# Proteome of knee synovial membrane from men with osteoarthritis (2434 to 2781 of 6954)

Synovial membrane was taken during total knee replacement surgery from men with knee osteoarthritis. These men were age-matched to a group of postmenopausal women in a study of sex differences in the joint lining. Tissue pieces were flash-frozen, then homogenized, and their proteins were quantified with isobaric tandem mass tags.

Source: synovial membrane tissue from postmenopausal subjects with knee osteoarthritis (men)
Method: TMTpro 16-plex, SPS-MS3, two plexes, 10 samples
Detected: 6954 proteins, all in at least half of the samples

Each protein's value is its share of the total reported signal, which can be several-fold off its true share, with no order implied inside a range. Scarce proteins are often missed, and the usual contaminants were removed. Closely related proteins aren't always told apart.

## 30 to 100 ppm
ABHD12
ABRAXAS2
ACBD5
ACE
ACOT13
ACSL3
ACSS2
ACTL6A
ACYP1
ADSS2
AGO2
AGPS
AKR7A2
ALG1
ANK3
ANTXR2
AP3S1
APEX1
APLP2
ARFGAP1
ARHGAP45
ARHGEF10L
ARHGEF6
ARMC10
ARPC1A
ARPC3
ASPA
ATL1
ATP2C1
ATP6V1D
ATXN3
BAX
BLTP2
BLTP3B
BPNT1
BTF3
BUB3
C1QBP
CAB39L
CAMK1D
CAPN7
CAPRIN1
CASP8
CCPG1
CCZ1B
CD209
CD34
CDC73
CDK4
CDK5
CFHR5
CHAMP1
CHERP
CLIC5
CLIC6
CLINT1
CLPTM1
CLYBL
CNOT9
COA3
COG5
COMMD5
COPE
COPS5
CPQ
CPSF7
CSAD
CTR9
CXCL12
CYP27A1
CYP7B1
DAAM1
DCK
DDR2
DDRGK1
DDX24
DDX27
DDX3X
DGLUCY
DHX38
DMAC2L
DMXL1
DNAJB4
DNMBP
DOCK5
DOCK8
DOCK9
DPP9
DTYMK
DYNLL2
EFNB1
EIF2B1
EIF2B3
EIF2B5
EIF3F
ELMO2
ENPEP
ERBIN
ERGIC3
F11
FDXR
FGD5
FKBP7
FMOD
FMR1
FN3KRP
FOCAD
FRYL
FUS
FXR1
FYN
G3BP1
G3BP2
GABARAP
GAS7
GBA1
GGCX
GHDC
GIGYF2
GLIPR2
GLTP
GM2A
GMFG
GMPPA
GMPR2
GNB2
GNL1
GRK2
GSDMA
GSPT1
GSTT2
GTF2F2
GTPBP4
GYS1
HBG1
HDAC6
HDDC3
HEATR5A
HECTD3
HLA-A
HNRNPH2
IFI30
IGF2BP2
IGFALS
IGKV3-20
IGLC7
IGLV8-61
IKBKB
IL16
INPP4A
INPP5D
IPO7
ITGA3
ITM2B
KGD4
KHDRBS3
KIF1B
KIF2A
KPNA1
LANCL1
LDHD
LMAN2L
LMO7
LPCAT1
LSM12
LUZP1
LYAR
LYPLAL1
LZIC
MAP4K4
MAPK3
MBNL1
MCU
MEDAG
MFN1
MOCS1
MRAS
MRI1
MRPL12
MRPL3
MRPL39
MRPL47
MRPS27
MRPS5
MRPS9
MSI2
MT-CO2
MTIF2
NAA50
NCSTN
NDUFA2
NDUFA4L2
NDUFB10
NDUFB3
NDUFS3
NDUFS4
NFKB2
NFS1
NIPSNAP2
NLRX1
NUDCD3
NUDT12
NUDT9
OCIAD1
OTUD6B
OXA1L
PAM
PAPOLA
PBDC1
PBRM1
PCBD2
PCDHGC3
PCM1
PCNP
PDCD10
PDE12
PDE4DIP
PES1
PGM2L1
PGP
PGRMC1
PHF5A
PIKFYVE
PIP5K1C
PITHD1
PKN2
PLAT
PLCB3
PLGRKT
PNPLA6
PPP2R2A
PPP2R5A
PRP4K
PRPF4
PRPH
PSAT1
PSMF1
PTK7
QSOX1
RAB11FIP5
RAB29
RAB32
RAB5A
RAD21
RAP2B
RBM12
RBM12B
RBM28
RBSN
RCN3
RDH13
RELCH
RGS10
RHOA
RIGI
RNASE1
RNF14
RPA3
RRP36
RSL1D1
SAFB2
SARS2
SCRN2
SCYL1
SDCBP
SEC11C
SEC24A
SEPTIN6
SETD3
SETD7
SH3BGRL3
SH3BP1
SKP1
SLC25A1
SLC29A1
SMC2
SMC4
SNRPD3
SNX12
SNX17
SNX3
SPART
SPATS2L
SPR
SPRYD4
SPTLC2
SRRM2
SSR4
STAMBP
STRIP1
STRN
SUGP2
SUOX
SUPT6H
SYPL1
TAP1
TAP2
TBC1D2
TBC1D22A
TBC1D5
TBK1
TCEA1
TEX10
TGFBR2
TM9SF3
TMED5
TMEM65
TMEM87A
TMLHE
TMOD2
TMTC3
TMX4
TNFAIP2
TOM1
TRAP1
TRAPPC11
TRAPPC12
TRIO
TRRAP
TSFM
TSPAN31
TXNDC12
U2SURP
UBE2K
UBE4B
UBFD1
UBR5
UFC1
UFSP2
USE1
USP8
UVRAG
VKORC1L1
VPS4A
VPS51
VPS53
WAPL
WASL
WBP11
WDR19
WDR33
WDR36
WRNIP1
XAB2
XRN1
YBX3
YME1L1
ZFYVE26